TG 18:1_20:1_20:1

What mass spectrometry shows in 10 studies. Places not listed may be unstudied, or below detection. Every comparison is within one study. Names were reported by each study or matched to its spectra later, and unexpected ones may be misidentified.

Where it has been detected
• aerial parts (Arabidopsis thaliana); 1 study
• HCT116 spheroids (Homo sapiens); 1 study
• HT-29 spheroids (Homo sapiens); 1 study
• MIA PaCa-2 cells (Homo sapiens); 1 study
• PANC-1 cells (Homo sapiens); 1 study
• Hep3B cells (Homo sapiens); 1 study
• eye (Mus musculus); 1 study
• skeletal muscle (Mus musculus); 1 study
• testis (Mus musculus); 1 study
• ear skin (Mus musculus); 1 study
• adipose tissue (Mus musculus); 1 study
• liver (Mus musculus); 1 study
• liver tumor (Mus musculus); 1 study
• perigonadal white adipose tissue (Mus musculus); 1 study

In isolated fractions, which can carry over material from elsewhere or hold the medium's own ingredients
• heart, mitochondria (Mus musculus); 1 study
• skeletal muscle, mitochondria (Mus musculus); 1 study

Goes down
• Spade vs wild type at 10 weeks, in ear skin of mice at 10 weeks of age: 8.7x (n=3)